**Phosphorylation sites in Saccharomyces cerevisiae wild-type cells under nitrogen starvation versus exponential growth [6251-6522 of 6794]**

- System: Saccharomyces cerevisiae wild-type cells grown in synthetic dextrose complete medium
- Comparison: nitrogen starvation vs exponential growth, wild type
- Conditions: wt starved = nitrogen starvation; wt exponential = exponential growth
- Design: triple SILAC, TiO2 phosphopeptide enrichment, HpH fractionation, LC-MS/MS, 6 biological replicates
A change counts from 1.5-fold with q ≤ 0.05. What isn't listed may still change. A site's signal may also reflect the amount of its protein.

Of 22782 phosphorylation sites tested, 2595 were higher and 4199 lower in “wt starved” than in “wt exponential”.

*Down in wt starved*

| gene | site | protein id | fold |
| --- | --- | --- | --- |
| RHO5 | T244 | P53879 | 1.6-fold |
| MSG5 | S22 | P38590 | 1.6-fold |
| ADY2 | T47 | P25613 | 1.6-fold |
| CCC1 | S52 | P47818 | 1.6-fold |
| BNI5 | S336 | P53890 | 1.6-fold |
| VHS3 | S223 | Q08438 | 1.6-fold |
| YLR407W | S116 | Q06070 | 1.6-fold |
| TDA3 | S189 | P38758 | 1.6-fold |
| VBA4 | S124 | Q04602 | 1.6-fold |
| SLM1 | S530 | P40485 | 1.6-fold |
| NET1 | S242 | P47035 | 1.6-fold |
| RPL10 | S104 | P41805 | 1.6-fold |
| YOR296W | S761 | Q08748 | 1.6-fold |
| POL1 | S188 | P13382 | 1.6-fold |
| CTF18 | S659 | P49956 | 1.6-fold |
| NUP2 | S20 | P32499 | 1.6-fold |
| DCP2 | T677 | P53550 | 1.6-fold |
| NET1 | S385 | P47035 | 1.6-fold |
| NET1 | T311 | P47035 | 1.6-fold |
| YCG1 | S1008 | Q06680 | 1.6-fold |
| PIB2 | S124 | P53191 | 1.6-fold |
| ORC2 | T70 | P32833 | 1.6-fold |
| ZDS1 | T730 | P50111 | 1.6-fold |
| PMA2 | S940 | P19657 | 1.6-fold |
| AIR2 | S25 | Q12476 | 1.6-fold |
| TGL5 | S660 | Q12043 | 1.6-fold |
| YKR078W | S95 | P36158 | 1.6-fold |
| IST2 | S867 | P38250 | 1.6-fold |
| YMR124W | S568 | P39523 | 1.6-fold |
| SIP5 | S50 | P40210 | 1.6-fold |
| RPA135 | S1116 | P22138 | 1.6-fold |
| PAR32 | S39 | Q12515 | 1.6-fold |
| BFR2 | S44 | Q06631 | 1.6-fold |
| RFA1 | S2 | P22336 | 1.6-fold |
| ACE2 | S482 | P21192 | 1.6-fold |
| SWI4 | S806 | P25302 | 1.6-fold |
| RQT4 | S240 | P36119 | 1.6-fold |
| YNL234W | S85 | P53857 | 1.6-fold |
| HSL1 | T1035 | P34244 | 1.6-fold |
| SEF1 | S280 | P34228 | 1.6-fold |
| EUC1 | T41 | Q04461 | 1.6-fold |
| DIF1 | S60 | O13577 | 1.6-fold |
| ZRG8 | S670 | P40021 | 1.6-fold |
| VNX1 | S39 | P42839 | 1.6-fold |
| MUK1 | S523 | Q02866 | 1.6-fold |
| UBP3 | S341 | Q01477 | 1.6-fold |
| SLD3 | S467 | P53135 | 1.6-fold |
| SRO9 | S117 | P25567 | 1.6-fold |
| SLK19 | S216 | Q08581 | 1.6-fold |
| PTK1 | S75 | P36002 | 1.6-fold |
| YCS4 | T890 | Q06156 | 1.6-fold |
| ADR1 | S337 | P07248 | 1.6-fold |
| EGD2 | S2 | P38879 | 1.6-fold |
| STU1 | S744 | P38198 | 1.6-fold |
| PRR1 | S9 | P28708 | 1.6-fold |
| RAD26 | S27 | P40352 | 1.6-fold |
| AVT4 | S63 | P50944 | 1.6-fold |
| SGF73 | S175 | P53165 | 1.6-fold |
| NHA1 | S833 | Q99271 | 1.6-fold |
| PUF3 | T95 | Q07807 | 1.6-fold |
| NPR2 | S354 | P39923 | 1.6-fold |
| YPK1 | S644 | P12688 | 1.6-fold |
| YHR097C | S58 | P38809 | 1.6-fold |
| ADF1 | S28 | Q2V2Q1 | 1.6-fold |
| BOI1 | S580 | P38041 | 1.6-fold |
| GDS1 | S422 | P41913 | 1.6-fold |
| NRT1 | T575 | Q08485 | 1.6-fold |
| SCS2 | T173 | P40075 | 1.6-fold |
| YML119W | S8 | Q03208 | 1.6-fold |
| TDA11 | S267 | P38854 | 1.6-fold |
| YHM2 | S3 | Q04013 | 1.6-fold |
| GAL83 | T24 | Q04739 | 1.6-fold |
| GIN4 | S465 | Q12263 | 1.6-fold |
| ECM3 | T389 and/or S395 | Q99252 | 1.6-fold |
| PDR5 | T51 | P33302 | 1.6-fold |
| SEC2 | S175 | P17065 | 1.6-fold |
| NET1 | S60 | P47035 | 1.6-fold |
| BCK2 | S488 | P33306 | 1.6-fold |
| YBT1 | S940 | P32386 | 1.6-fold |
| MOT2 | T521 | P34909 | 1.6-fold |
| GIP3 | S143 | Q03016 | 1.6-fold |
| CYK3 | S122 | Q07533 | 1.6-fold |
| SWI4 | S182 | P25302 | 1.6-fold |
| SWE1 | S263 | P32944 | 1.6-fold |
| SEC16 | S305 | P48415 | 1.6-fold |
| MIA40 | S356 | P36046 | 1.6-fold |
| NUP188 | S237 | P52593 | 1.6-fold |
| SCH9 | S290 | P11792 | 1.6-fold |
| BUD3 | S1589 | P25558 | 1.6-fold |
| RIF1 | S1667 | P29539 | 1.6-fold |
| NUP2 | S203 | P32499 | 1.6-fold |
| COA4 | S2 | Q05809 | 1.6-fold |
| SML1 | S92 | Q04964 | 1.6-fold |
| DNA2 | S236 | P38859 | 1.6-fold |
| CLA4 | T300 | P48562 | 1.6-fold |
| HER1 | S211 | Q12276 | 1.6-fold |
| YHR131C | T366 | P38835 | 1.6-fold |
| GIS2 | S114 | P53849 | 1.6-fold |
| HSL1 | S57 | P34244 | 1.6-fold |
| NPA3 | S352 | P47122 | 1.6-fold |
| PAN1 | T944 | P32521 | 1.6-fold |
| MLF3 | S189 | P32047 | 1.6-fold |
| SND1 | T605 | Q04007 | 1.6-fold |
| SLK19 | S72 | Q08581 | 1.6-fold |
| BFA1 | T219 | P47113 | 1.6-fold |
| RFX1 | S173 | P48743 | 1.6-fold |
| RGT1 | S109 | P32862 | 1.6-fold |
| TGL5 | Y676 | Q12043 | 1.6-fold |
| PXL1 | S311 | P36166 | 1.6-fold |
| ABP1 | S257 | P15891 | 1.6-fold |
| DRE2 | S157 | P36152 | 1.6-fold |
| BUD3 | S1219 | P25558 | 1.6-fold |
| QDR3 | S419 | P38227 | 1.6-fold |
| CDC33 | T22 | P07260 | 1.6-fold |
| SAT4 | S81 | P25333 | 1.6-fold |
| MSH6 | S102 | Q03834 | 1.6-fold |
| RMD8 | S19 | P43620 | 1.6-fold |
| MLF3 | S322 | P32047 | 1.6-fold |
| DSK2 | S197 | P48510 | 1.6-fold |
| PIF1 | S170 | P07271 | 1.6-fold |
| CLA4 | S301 | P48562 | 1.6-fold |
| CKB2 | T12 | P38930 | 1.6-fold |
| SWI5 | T490 | P08153 | 1.6-fold |
| SIC1 | T5 | P38634 | 1.6-fold |
| SUM1 | S614 | P46676 | 1.6-fold |
| MDN1 | S1507 | Q12019 | 1.6-fold |
| DNF1 | S1520 | P32660 | 1.6-fold |
| NET1 | S1082 | P47035 | 1.6-fold |
| MSH6 | S130 | Q03834 | 1.6-fold |
| SUR1 | S349 | P33300 | 1.6-fold |
| VTC5 | S316 | P38966 | 1.6-fold |
| BSC2 | S177 | Q05611 | 1.6-fold |
| PXL1 | S67 | P36166 | 1.6-fold |
| ALD6 | S264 | P54115 | 1.6-fold |
| INP53 | T956 | Q12271 | 1.6-fold |
| SWI5 | S659 | P08153 | 1.6-fold |
| INP2 | S549 | Q03824 | 1.6-fold |
| SYP1 | S390 | P25623 | 1.6-fold |
| PSK1 | S286 | P31374 | 1.6-fold |
| VMA13 | S61 | P41807 | 1.6-fold |
| NBA1 | T41 | Q08229 | 1.6-fold |
| GYP1 | T68 | Q08484 | 1.6-fold |
| INO80 | S616 | P53115 | 1.6-fold |
| FMP27 | T2385 | Q06179 | 1.6-fold |
| SKG3 | S458 | Q06315 | 1.6-fold |
| WTM1 | S37 | Q12363 | 1.6-fold |
| NUP159 | S674 | P40477 | 1.6-fold |
| INP2 | S617 | Q03824 | 1.6-fold |
| SUM1 | S616 | P46676 | 1.6-fold |
| MLF3 | S11 | P32047 | 1.6-fold |
| LRE1 | T91 | P25579 | 1.6-fold |
| CMR3 | T88 | Q12145 | 1.6-fold |
| MEH1 | T140 | Q02205 | 1.6-fold |
| RIM15 | S1352 | P43565 | 1.6-fold |
| SUI3 | S59 | P09064 | 1.6-fold |
| SEC3 | S6 | P33332 | 1.6-fold |
| GAL83 | T23 | Q04739 | 1.6-fold |
| SEA4 | S901 | P38164 | 1.6-fold |
| MSH6 | T19 | Q03834 | 1.6-fold |
| TOS4 | S8 | Q06266 | 1.6-fold |
| SHS1 | T530 | Q07657 | 1.6-fold |
| GTS1 | S237 | P40956 | 1.6-fold |
| RTT105 | S30 | P40063 | 1.6-fold |
| SGM1 | T575 | P47166 | 1.6-fold |
| YHR131C | S365 | P38835 | 1.6-fold |
| EDE1 | S1100 | P34216 | 1.6-fold |
| MSS11 | T445 | Q03825 | 1.6-fold |
| AIM44 | S344 | Q99299 | 1.6-fold |
| PSY4 | T320 | P38193 | 1.6-fold |
| CDC27 | T304 | P38042 | 1.6-fold |
| ACK1 | S146 | Q07622 | 1.6-fold |
| ALY2 | S204 | P47029 | 1.6-fold |
| IMP4 | S23 | P53941 | 1.6-fold |
| SSN2 | S674 | P38931 | 1.6-fold |
| SIR4 | S83 and/or S84 | P11978 | 1.6-fold |
| NTH1 | S60 | P32356 | 1.6-fold |
| MCM4 | S82 | P30665 | 1.6-fold |
| VHS2 | S175 | P40463 | 1.6-fold |
| SLA1 | T818 | P32790 | 1.6-fold |
| CCC1 | S49 | P47818 | 1.6-fold |
| NUP2 | S219 | P32499 | 1.6-fold |
| TAF14 | T146 | P35189 | 1.6-fold |
| ROX1 | S267 | P25042 | 1.6-fold |
| CTF4 | T401 | Q01454 | 1.6-fold |
| YFR016C | S202 | P43597 | 1.6-fold |
| FAR1 | S297 | P21268 | 1.6-fold |
| GIS1 | S424 | Q03833 | 1.6-fold |
| YMR124W | S753 | P39523 | 1.6-fold |
| NUP145 | S327 | P49687 | 1.6-fold |
| HAP1 | S139 | P0CE41 | 1.6-fold |
| SWI5 | S505 | P08153 | 1.6-fold |
| AHA1 | S173 | Q12449 | 1.6-fold |
| UBP3 | S369 | Q01477 | 1.6-fold |
| NET1 | T603 | P47035 | 1.6-fold |
| BFA1 | S163 | P47113 | 1.6-fold |
| TDA7 | S628 | P53882 | 1.6-fold |
| YRA1 | S15 | Q12159 | 1.6-fold |
| SLK19 | T7 | Q08581 | 1.6-fold |
| EXO84 | S31 | P38261 | 1.6-fold |
| SIS2 | S56 | P36024 | 1.6-fold |
| BRO1 | S747 | P48582 | 1.6-fold |
| NUP2 | S165 | P32499 | 1.6-fold |
| TGL4 | S751 | P36165 | 1.6-fold |
| TIF4631 | T294 | P39935 | 1.6-fold |
| SEC7 | S215 | P11075 | 1.6-fold |
| NOP2 | T194 | P40991 | 1.6-fold |
| RRD1 | S385 | P40454 | 1.6-fold |
| NUP1 | S417 | P20676 | 1.6-fold |
| REV1 | S793 | P12689 | 1.6-fold |
| HSP10 | T29 | P38910 | 1.6-fold |
| GIS2 | S93 | P53849 | 1.6-fold |
| ASP1 | S223 | P38986 | 1.6-fold |
| BOI2 | S523 | P39969 | 1.6-fold |
| NUP159 | S1065 | P40477 | 1.6-fold |
| ZRG8 | S989 | P40021 | 1.6-fold |
| CAF120 | S660 | P53836 | 1.6-fold |
| CEP3 | S575 | P40969 | 1.6-fold |
| ACE2 | S483 | P21192 | 1.6-fold |
| YDL199C | S90 | Q12407 | 1.6-fold |
| SHS1 | S529 | Q07657 | 1.6-fold |
| ORC1 | T354 | P54784 | 1.6-fold |
| FRT1 | S414 | Q99332 | 1.6-fold |
| FYV8 | S372 | P46949 | 1.6-fold |
| YJL070C | S72 | P40361 | 1.6-fold |
| UBP10 | S259 | P53874 | 1.6-fold |
| DPH2 | S484 | P32461 | 1.6-fold |
| AKL1 | S422 | P38080 | 1.6-fold |
| MFB1 | T230 | Q04922 | 1.6-fold |
| RFA1 | S178 | P22336 | 1.6-fold |
| GEA2 | T313 | P39993 | 1.6-fold |
| YGR016W | S24 | P53209 | 1.6-fold |
| SHO1 | S171 | P40073 | 1.6-fold |
| MRP1 | S127 | P10662 | 1.6-fold |
| SIS2 | S50 | P36024 | 1.6-fold |
| IQG1 | S365 | Q12280 | 1.6-fold |
| SYH1 | T404 | Q02875 | 1.6-fold |
| NRT1 | S572 | Q08485 | 1.6-fold |
| SKY1 | T338 | Q03656 | 1.6-fold |
| ARO1 | T152 | P08566 | 1.6-fold |
| MLP2 | S1648 | P40457 | 1.6-fold |
| MIT1 | T238 | P40002 | 1.6-fold |
| SHE3 | S408 | P38272 | 1.6-fold |
| CNM67 | S138 | P53865 | 1.6-fold |
| UBP1 | S653 and/or S654 | P25037 | 1.6-fold |
| BUD4 | T902 | P47136 | 1.6-fold |
| NET1 | S613 | P47035 | 1.6-fold |
| BZZ1 | T576 | P38822 | 1.6-fold |
| POR1 | T103 | P04840 | 1.6-fold |
| SEC7 | S1789 | P11075 | 1.6-fold |
| SBE2 | S181 | P42223 | 1.6-fold |
| CDC15 | S19 | P27636 | 1.6-fold |
| PIB2 | S379 | P53191 | 1.6-fold |
| PMA1 | S911 | P05030 | 1.6-fold |
| GIN4 | T434 | Q12263 | 1.6-fold |
| SEG1 | S816 | Q04279 | 1.6-fold |
| SPC72 | T456 | P39723 | 1.6-fold |
| PUF2 | S225 | Q12221 | 1.6-fold |
| KAR3 | S21 | P17119 | 1.6-fold |
| POL12 | S83 | P38121 | 1.6-fold |
| PCL7 | S64 | P40186 | 1.6-fold |
| FDO1 | S65 | P40214 | 1.6-fold |
| STE18 | S7 | P18852 | 1.6-fold |
| MSH6 | S129 | Q03834 | 1.6-fold |
| SKG6 | S639 | P32900 | 1.6-fold |
| ICS2 | S145 | P38284 | 1.6-fold |
| SAM3 | T18 | Q08986 | 1.6-fold |
| INN1 | S392 | P53901 | 1.6-fold |
| YLR413W | T656 | Q06689 | 1.6-fold |
| YIF1 | S2 | P53845 | 1.6-fold |
| LST4 | S549 | P34239 | 1.6-fold |
| RTK1 | S174 | Q12100 | 1.6-fold |
| NUP159 | S724 | P40477 | 1.6-fold |